**Pseudomonas aeruginosa glpF (Glycerol uptake facilitator protein)**

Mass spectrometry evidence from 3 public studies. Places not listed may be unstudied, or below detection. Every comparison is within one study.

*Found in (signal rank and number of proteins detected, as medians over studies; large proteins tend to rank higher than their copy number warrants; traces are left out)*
- cultured cells (Pseudomonas aeruginosa with Pseudomonas phage WCHPA-P1) | no. 1400 of 3400 (1 study)
- cultured cells | no. 1900 of 3400 (2 studies)

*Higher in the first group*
- carbenicillin (4 h) vs untreated 4 h control — Pseudomonas aeruginosa clinical isolate LESB58 grown in cation-adjusted Mueller-Hinton broth — 3.7× (n=4)